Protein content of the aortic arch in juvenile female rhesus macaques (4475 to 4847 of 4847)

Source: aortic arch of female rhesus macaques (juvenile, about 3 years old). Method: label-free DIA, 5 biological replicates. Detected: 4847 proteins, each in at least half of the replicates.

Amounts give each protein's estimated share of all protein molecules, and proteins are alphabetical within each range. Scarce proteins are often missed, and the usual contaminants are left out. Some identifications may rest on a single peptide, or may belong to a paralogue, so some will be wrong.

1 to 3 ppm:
A0A1C9J7S5 – Lymphocyte function-associated antigen 3
A0A1D5Q0S3 – Uncharacterized protein
A0A1D5Q460
A0A1D5Q4Q2
A0A1D5Q547
A0A1D5Q5U3
A0A1D5Q6R0
A0A1D5Q7F5
A0A1D5Q9E7
A0A1D5QA61
A0A1D5QAK0
A0A1D5QB47
A0A1D5QD33
A0A1D5QDQ0
A0A1D5QGA7
A0A1D5QJ49
A0A1D5QK71
A0A1D5QKY0
A0A1D5QN10
A0A1D5QN59
A0A1D5QNH0
A0A1D5QPI7
A0A1D5QR63
A0A1D5QSW9
A0A1D5QZB8
A0A1D5R057
A0A1D5R1G4
A0A1D5R216
A0A1D5R8R6
A0A1D5R8T9
A0A1D5RB34
A0A1D5RBI2
A0A1D5RI04
A0A1D5RKM3
A0A1D5RL78
A4LAA8 – 2-5A-dependent ribonuclease
A9UKW2 – Broad substrate specificity ATP-binding cassette transporter ABCG2
ABCA6 – ATP binding cassette subfamily A member 6
ABCB4 – ATP binding cassette subfamily B member 4
ACAD11 – Acyl-CoA dehydrogenase family member 11
ACOX1 – Acyl-coenzyme A oxidase
ACP6 – Lysophosphatidic acid phosphatase type 6
ADA – Adenosine deaminase
ADAMDEC1 – ADAM like decysin 1
ADAP1 – ArfGAP with dual PH domains 1
ADCY9 – Adenylate cyclase type 9
AKAP9 – A-kinase anchoring protein 9
AMOTL1 – Angiomotin like 1
AMPH – Amphiphysin
ANK3 – Ankyrin 3
ANKRD49 – Ankyrin repeat domain-containing protein 49
APAF1 – Apoptotic protease-activating factor 1
ARG1 – Arginase
ARHGAP25 – Rho GTPase activating protein 25
ARHGAP29 – Rho GTPase-activating protein 29
ARIH2 – RBR-type E3 ubiquitin transferase
ASCC1 – Activating signal cointegrator 1 complex subunit 1
BCO1 – Beta-carotene oxygenase 1
BMP1 – Metalloendopeptidase
BTD – Biotinidase
BYSL – Bystin like
C13H2orf49 – Ashwin
CALD1 – Caldesmon isoform 5
CC2D1B – Coiled-coil and C2 domain-containing protein 1B
CCDC126 – Coiled-coil domain containing 126
CCDC25 – Coiled-coil domain-containing protein 25
CCN1 – CCN family member 1
CDK18 – cyclin-dependent kinase
CEP41 – Centrosomal protein of 41 kDa
CEP78 – Centrosomal protein of 78 kDa
CFAP36 – Cilia- and flagella-associated protein 36
CHERP – Calcium homeostasis endoplasmic reticulum protein
CIAPIN1 – Anamorsin
CLPB – Mitochondrial disaggregase
CNEP1R1 – Nuclear envelope phosphatase-regulatory subunit 1
COBL – Cordon-bleu WH2 repeat protein
COPG2 – Coatomer subunit gamma
COX20 – Cytochrome c oxidase assembly protein COX20, mitochondrial
CPSF2 – Cleavage and polyadenylation specificity factor subunit 2
CTCF – Transcriptional repressor CTCF
CUX1 – Homeobox protein cut-like
CYRIA – CYFIP related Rac1 interactor A
DCAKD – Dephospho-CoA kinase domain-containing protein
DCP1A – 5'-(N(7)-methylguanosine 5'-triphospho)-[mRNA] hydrolase
DDX47 – RNA helicase
DDX50 – ATP-dependent RNA helicase DDX50
DENND5A – DENN domain containing 5A
DHCR7 – 7-dehydrocholesterol reductase
DHX32 – Putative pre-mRNA-splicing factor ATP-dependent RNA helicase DHX32
DHX38 – RNA helicase
DIS3L – DIS3-like exonuclease 1
DNAJC5 – DnaJ homolog subfamily C member 5
DOCK4 – Dedicator of cytokinesis protein 4
DPP7 – Dipeptidyl peptidase 2
DTNB – Dystrobrevin
DTX2 – E3 ubiquitin-protein ligase
EGK_00434 – Sodium/hydrogen exchanger
EGK_01178 – VWFA domain-containing protein
EGK_01260 – RFX-type winged-helix domain-containing protein
EGK_01336 – Guanylate cyclase
EGK_06745 – Malic enzyme
EGK_06888 – Heat shock protein beta-2
EGK_07926 – Fructose-1,6-bisphosphatase isozyme 2
EGK_11631 – Hepatocyte growth factor-like protein
EGK_11884 – Phosphatidylinositol 4,5-bisphosphate 3-kinase catalytic subunit alpha isoform
EGK_12150 – 3-oxoacyl-[acyl-carrier-protein] synthase, mitochondrial
EGK_13890 – D-ribitol-5-phosphate cytidylyltransferase
EGK_15804 – Ankyrin repeat domain-containing protein 17
EGK_18082 – E3 ubiquitin-protein ligase MIB1
EGK_19798 – Solute carrier family 25 member 16
EXT2 – 1-aminocyclopropane-1-carboxylate synthase-like protein 1
F1D884 – Anti-quaternary epitope monoclonal antibody heavy chain
F6RIB1
F6S1Y6
F6TME5
F6TPI1
F6U181
F6UW16
F6VJV3
F6X8Z0
F6XD71
F6XRL0
F7AGN0
F7C5U8
F7EX02
F7EXE0
F7EZU2
F7F0T6
F7FVD5
F7H7B1
F7HMG3
F7HPK4
FAM50B – Family with sequence similarity 50 member B
FAT4 – Protocadherin Fat 4
FGGY – FGGY carbohydrate kinase domain containing
FKBP15 – peptidylprolyl isomerase
FN3K – protein-ribulosamine 3-kinase
FRYL – FRY like transcription coactivator
FUT11 – GDP-fucose protein O-fucosyltransferase
FZD7 – Frizzled class receptor 7
GALNT1 – Polypeptide N-acetylgalactosaminyltransferase
GAS6 – Growth arrest-specific protein 6
GNE – Bifunctional UDP-N-acetylglucosamine 2-epimerase/N-acetylmannosamine kinase
GNG8 – Dishevelled binding antagonist of beta catenin 3
GON7 – GON7 subunit of KEOPS complex
GPRC5B – G protein-coupled receptor class C group 5 member B
GTF2B – Transcription initiation factor IIB
GTF2H2 – General transcription factor IIH subunit
GTPBP4 – Nucleolar GTP-binding protein 1
HEATR5B – HEAT repeat-containing protein 5B
HGF – Hepatocyte growth factor
HMBS – Porphobilinogen deaminase
HPGDS – Hematopoietic prostaglandin D synthase
IMPDH1 – Inosine-5'-monophosphate dehydrogenase
INPP4B – phosphatidylinositol-3,4-bisphosphate 4-phosphatase
INSR – Tyrosine-protein kinase receptor
IPO9 – Importin 9
IRF3 – Interferon regulatory factor 3
ISCA1 – Iron-sulfur cluster assembly 1 homolog, mitochondrial
ISCU – Iron-sulfur cluster assembly enzyme ISCU
ITGAM – Integrin subunit alpha M
ITM2C – Integral membrane protein 2
ITPK1 – Inositol-tetrakisphosphate 1-kinase
ITPKB – Kinase
KLHDC2 – Kelch domain-containing protein 2
LDAH – Lipid droplet-associated hydrolase
LMF1 – Lipase maturation factor
LOC713027 – Alpha-amylase
LPGAT1 – Lysophosphatidylglycerol acyltransferase 1
LRP10 – Low-density lipoprotein receptor-related protein 10
LRRK2 – Leucine-rich repeat serine/threonine-protein kinase 2
LRSAM1 – E3 ubiquitin-protein ligase LRSAM1
LSG1 – Large subunit GTPase 1 homolog
MAD2L1BP – MAD2L1 binding protein
MAMU-DPA – MHC class II antigen
MAP3K6 – mitogen-activated protein kinase kinase kinase
MAST4 – non-specific serine/threonine protein kinase
MCM2 – DNA replication licensing factor MCM2
MED1 – Mediator of RNA polymerase II transcription subunit 1
MGAT1 – Alpha-1,3-mannosyl-glycoprotein 2-beta-N-acetylglucosaminyltransferase
MICALL1 – MICAL-like protein 1
MKNK1 – non-specific serine/threonine protein kinase
MORC2 – MORC family CW-type zinc finger 2
MRAS – Muscle RAS onco homolog
MRPL10 – Large ribosomal subunit protein uL10m
MRPL19 – Large ribosomal subunit protein bL19m
MRPS22 – Mitochondrial ribosomal protein S22
MRPS27 – Small ribosomal subunit protein mS27
MYCBP2 – E3 ubiquitin-protein ligase MYCBP2
MYO5A – Unconventional myosin-Va
MYOC – Myocilin
NBAS – NBAS subunit of NRZ tethering complex
NBEAL1 – Neurobeachin like 1
NBN – Nibrin
NCAPD2 – Condensin complex subunit 1
NCF2 – Neutrophil cytosol factor 2
NDUFA1 – NADH dehydrogenase [ubiquinone] 1 alpha subcomplex subunit 1
NDUFAF4 – NADH dehydrogenase [ubiquinone] 1 alpha subcomplex assembly factor 4
NELFCD – Negative elongation factor complex member C/D
NHSL2 – NHS like 2
NIPSNAP3B – Nipsnap homolog 3B
NOC4L – Nucleolar complex associated 4 homolog
NOP2 – Nucleolar protein 1
NOSIP – Nitric oxide synthase-interacting protein
NPHP1 – Nephrocystin-1
NUP160 – Nucleoporin 160
NUP85 – Nuclear pore complex protein Nup85
OSBPL8 – Oxysterol-binding protein
OTUD7B – OTU domain-containing protein 7B
P2RX4 – P2X purinoceptor
PAPLN – Papilin
PAPPA – Pappalysin-1
PAPSS1 – Bifunctional 3'-phosphoadenosine 5'-phosphosulfate synthase 1
PARP12 – Protein mono-ADP-ribosyltransferase PARP12
PATL1 – Protein PAT1 homolog 1
PAXX – PAXX non-homologous end joining factor
PDCD11 – Protein RRP5 homolog
PHAX – Phosphorylated adapter RNA export protein
PHLDA3 – Pleckstrin homology-like domain family A member 3
PIKFYVE – 1-phosphatidylinositol 3-phosphate 5-kinase
PLA2G4A – Phospholipase A2
PON1 – Paraoxonase
PPP1R21 – Protein phosphatase 1 regulatory subunit 21
PPP2R3A – Protein phosphatase 2 regulatory subunit B''alpha
PPP6C – Serine/threonine-protein phosphatase
PPP6R2 – Protein phosphatase 6 regulatory subunit 2
PRKACB – cAMP-dependent protein kinase
PRKD3 – Serine/threonine-protein kinase
QPCT – Glutaminyl-peptide cyclotransferase
RAB2B – small monomeric GTPase
RABGGTB – Geranylgeranyl transferase type II subunit beta
RALGAPA1 – Ral GTPase activating protein catalytic subunit alpha 1
RASA1 – Ras GTPase-activating protein 1
RASSF1 – Ras association domain-containing protein 1
RBM10 – RNA binding motif protein 10
REPS1 – RALBP1 associated Eps domain containing 1
RFC1 – Replication factor C subunit 1
RFC3 – Replication factor C subunit 3
RIMOC1 – RAB7A interacting MON1-CCZ1 complex subunit 1
RIN3 – Ras and Rab interactor 3
RND3 – Rho-related GTP-binding protein RhoE
RNF11 – RING finger protein 11
RNF20 – E3 ubiquitin protein ligase
RNF214 – RING finger protein 214
SCAMP5 – Secretory carrier-associated membrane protein
SERPINE2 – Glia-derived nexin
SIGLEC1 – Sialoadhesin
SIRT3 – Sirtuin 3
SLC2A3 – Solute carrier family 2 (facilitated glucose transporter), member 3
SLC30A1 – Uncharacterized protein
SLC35F6 – Solute carrier family 35 member F6
SLC41A1 – Ras-related protein Rab
SLC43A1 – Solute carrier family 43 member 1
SMPD1 – Sphingomyelin phosphodiesterase
SNX30 – Sorting nexin-30
SNX33 – Sorting nexin
SPAG1 – Sperm-associated antigen 1
STX8 – Syntaxin-8
SYAP1 – Synapse-associated protein 1
SYN1 – Synapsin-1
SYNE2 – Nesprin-2
TACO1 – Translational activator of cytochrome c oxidase 1
TAF7 – Transcription initiation factor TFIID subunit 7
TANC2 – Tetratricopeptide repeat, ankyrin repeat and coiled-coil containing 2
TAPT1 – Transmembrane anterior posterior transformation 1
TATDN1 – Deoxyribonuclease TATDN1
TBC1D2B – TBC1 domain family member 2B
TLR2 – Toll-like receptor 2
TMEM143 – Transmembrane protein 143
TNFRSF11B – Tumor necrosis factor receptor superfamily member 11B
TNK2 – Activated CDC42 kinase 1
TOMM22 – Mitochondrial import receptor subunit TOM22 homolog
TPD52L1 – TPD52 like 1
TRAF6 – TNF receptor-associated factor 6
TRAPPC8 – Trafficking protein particle complex subunit 8
TSPAN14 – Tetraspanin
TXNIP – Thioredoxin-interacting protein
UBA7 – Ubiquitin-like modifier-activating enzyme 7
UBE2O – (E3-independent) E2 ubiquitin-conjugating enzyme
UBR3 – E3 ubiquitin-protein ligase
UNC13B – Unc-13 homolog B
UXT – Protein UXT
VGLL4 – Vestigial like family member 4
VPS72 – Vacuolar protein sorting 72 homolog
WDR3 – WD repeat-containing protein 3
YIPF3 – Protein YIPF3
YOD1 – Ubiquitin thioesterase OTU
ZBTB47 – Zinc finger and BTB domain containing 47
ZC3H7B – Zinc finger CCCH-type containing 7B
ZFR – Zinc finger RNA-binding protein
ZW10 – Centromere/kinetochore protein zw10 homolog

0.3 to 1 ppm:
A0A1D5Q130
A0A1D5Q2D7
A0A1D5Q581
A0A1D5Q946
A0A1D5QDA6
A0A1D5QG75
A0A1D5QWF5
A0A1D5R394 – Large ribosomal subunit protein bL27m
A0A1D5R961
ABHD11 – sn-1-specific diacylglycerol lipase ABHD11
AOC3 – Amine oxidase
ATM – Serine-protein kinase ATM
B3GNT9 – Hexosyltransferase
CCDC102A – Coiled-coil domain-containing protein 102A
CDC42SE1 – CDC42 small effector protein 1
CDC73 – Parafibromin
CEP170B – Centrosomal protein 170B
CFAP418 – Cilia- and flagella-associated protein 418
DGKG – Diacylglycerol kinase
DMAC2L – ATP synthase subunit s, mitochondrial
DOK1 – Docking protein 1
DPH2 – 2-(3-amino-3-carboxypropyl)histidine synthase subunit 2
EEPD1 – Endonuclease/exonuclease/phosphatase family domain-containing protein 1
EGK_07156 – UDP-N-acetylhexosamine pyrophosphorylase-like protein 1
EGK_08613 – Carbonic anhydrase
EGK_19777 – ATP-dependent RNA helicase SUPV3L1, mitochondrial
EGK_21235 – Polycystin-2
EPHA3 – receptor protein-tyrosine kinase
F5 – Coagulation factor V
F6S3P4
F6SN44
F6TU25
F6Y9C8
F6ZVW9
F7D8B2
F7H3Z3
F7HGE0
FLJ44606 – Glutaredoxin-like protein
FTSJ3 – pre-rRNA processing protein FTSJ3
GABARAPL1 – GABA type A receptor associated protein like 1
GPCPD1 – Glycerophosphocholine phosphodiesterase GPCPD1
IGHMBP2 – DNA-binding protein SMUBP-2
INPP5F – Inositol polyphosphate-5-phosphatase F
ITGB1BP2 – Integrin beta-1-binding protein 2
ITGBL1 – Integrin beta-like protein 1
L2HGDH – L-2-hydroxyglutarate dehydrogenase, mitochondrial
LIX1L – Limb and CNS expressed 1 like
LRRC14 – Leucine-rich repeat-containing protein 14
LRRC32 – Transforming growth factor beta activator LRRC32
MALT1 – Paracaspase
Mamu-DRB – MHC class II DRB antigen
MAPKAP1 – Target of rapamycin complex 2 subunit MAPKAP1
MCM3 – DNA replication licensing factor MCM3
MRPL13 – Large ribosomal subunit protein uL13m
MRPL47 – Large ribosomal subunit protein uL29m
MRPS35 – 28S ribosomal protein S35, mitochondrial isoform 1
NADSYN1 – Glutamine-dependent NAD(+) synthetase
OGFR – Opioid growth factor receptor
PGPEP1 – Pyroglutamyl-peptidase I
PHC3 – Polyhomeotic homolog 3
PKD1 – Polycystin-1
PSMD5 – 26S proteasome non-ATPase regulatory subunit 5
PTPN21 – Tyrosine-protein phosphatase non-receptor type
PXDNL – Peroxidasin like
RANGRF – Ran guanine nucleotide release factor
RASA2 – Ras GTPase-activating protein 2
RFC2 – Replication factor C subunit 2
RIN1 – Ras and Rab interactor 1
SLC35E1 – Solute carrier family 35 member E1
SQSTM1 – Sequestosome-1
STX11 – Syntaxin-11
STX6 – Syntaxin 6
SYP – Synaptophysin
TBL2 – Transducin beta like 2
TRMT10C – tRNA methyltransferase 10 homolog C
UQCC1 – Ubiquinol-cytochrome c reductase complex assembly factor 1
USP25 – Ubiquitin carboxyl-terminal hydrolase 25
VAV2 – Guanine nucleotide exchange factor VAV2
ZYG11B – Zyg-11 family member B, cell cycle regulator

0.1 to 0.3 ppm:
ANKRD27 – Ankyrin repeat domain-containing protein 27
OSMR – Oncostatin-M-specific receptor subunit beta
S100B – Protein S100